# Sus scrofa XP_005660499.1 60S ribosomal protein L12

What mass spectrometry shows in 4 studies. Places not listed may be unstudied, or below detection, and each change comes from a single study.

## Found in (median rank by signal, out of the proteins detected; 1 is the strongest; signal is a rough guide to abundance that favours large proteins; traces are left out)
muscle satellite cells  no. 140 of 2700 (1 study)
skeletal muscle (thigh)  no. 330 of 1700 (1 study)
maxillary alveolar bone  no. 180 of 430 (1 study)
skeletal muscle (upper arm)  no. 350 of 1600 (1 study)
mandibular alveolar bone  no. 190 of 400 (1 study)
skeletal muscle  no. 420 of 1800 (2 studies, 370 to 480)
biceps femoris muscle  no. 430 of 910 (1 study)
triceps brachii muscle  no. 460 of 950 (1 study)
heart  no. 580 of 1300 (2 studies, 530 to 630)